slc25a42, Mitochondrial coenzyme A transporter SLC25A42 in Danio rerio

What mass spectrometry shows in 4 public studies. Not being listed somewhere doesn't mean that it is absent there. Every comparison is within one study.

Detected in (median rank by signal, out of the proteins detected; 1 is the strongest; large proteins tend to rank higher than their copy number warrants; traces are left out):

larval trunk [no. 680 of 5700 (1 study)]
liver [no. 2000 of 5200 (1 study)]
ventricle [no. 2100 of 5000 (1 study)]
atrium [no. 2200 of 5300 (1 study)]
embryo [no. 4700 of 7700 (1 study)]